## Macaca fascicularis CMPK1 – UMP-CMP kinase [A0A2K5VB30]

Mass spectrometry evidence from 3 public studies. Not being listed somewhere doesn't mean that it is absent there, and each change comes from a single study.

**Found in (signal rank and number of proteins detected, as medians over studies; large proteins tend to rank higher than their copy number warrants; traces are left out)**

- liver	rank 600 of 4300 (1 study)
- sperm	rank 1000 of 1500 (1 study)

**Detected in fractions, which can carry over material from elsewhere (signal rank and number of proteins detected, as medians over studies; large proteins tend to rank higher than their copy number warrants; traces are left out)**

- cerebral cortex, synaptosomes	rank 670 of 7900 (1 study)